Title: Nudt14, Uridine diphosphate glucose pyrophosphatase NUDT14 in Rattus norvegicus

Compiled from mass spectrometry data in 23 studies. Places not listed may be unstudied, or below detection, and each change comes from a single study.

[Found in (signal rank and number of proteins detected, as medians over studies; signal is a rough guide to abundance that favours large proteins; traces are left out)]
PC12 cells; rank 1600 of 3700 (2 studies, 1200 to 2000)
cultured neuronal cells; rank 2100 of 6300 (1 study)
Sertoli cells; rank 1800 of 4400 (1 study)
glomerulus; rank 2500 of 6200 (1 study)
INS-1E cells; rank 3300 of 10000 (1 study)
skeletal muscle; rank 1900 of 3400 (1 study)
testis; rank 2500 of 5600 (1 study)
kidney tubules; rank 2600 of 5900 (1 study)
lung; rank 3000 of 7600 (2 studies, 2300 to 3700)
trigeminal ganglion; rank 2500 of 4800 (1 study)
liver; rank 2500 of 4600 (3 studies, 1900 to 3200)
heart; rank 2600 of 4600 (3 studies, 2400 to 3100)
kidney; rank 3700 of 7300 (3 studies, 2500 to 4700)
frontal cortex; rank 3000 of 4800 (1 study)
hippocampus; rank 4000 of 8500 (2 studies, 2300 to 5800)
spinal cord; rank 4000 of 6900 (2 studies, 3700 to 4300)
brain; rank 3900 of 6100 (2 studies, 2700 to 5000)
heart primordium; rank 4500 of 7200 (1 study)

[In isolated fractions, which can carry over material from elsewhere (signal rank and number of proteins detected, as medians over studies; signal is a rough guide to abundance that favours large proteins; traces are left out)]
INS-1E cells, cytoplasm; rank 1300 of 6800 (1 study)

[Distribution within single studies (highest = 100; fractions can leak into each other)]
fractions of INS-1E cells: cytoplasm 100, whole 32, membranes 1

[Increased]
angiotumoroids of primary rat breast tumor cells co-cultured with adipose-derived microvascular fragments in low-attachment culture vs spheroids of rat adipose-derived microvascular fragments grown in low-attachment culture; angiotumoroid (tumor cells plus microvascular fragments) vs microvascular fragment spheroid: 1.9x (n=4)

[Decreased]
angiotumoroids of primary rat breast tumor cells co-cultured with adipose-derived microvascular fragments in low-attachment culture vs spheroids of primary rat breast tumor cells grown in low-attachment culture; angiotumoroid (tumor cells plus microvascular fragments) vs tumor cell spheroid: 1.8x (n=4)

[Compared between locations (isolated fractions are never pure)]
Rattus norvegicus INS-1E cells; cytoplasm vs total lysate: 2.5x higher (n=3)
Rattus norvegicus INS-1E cells; membrane fraction vs total lysate: 22x lower (n=3)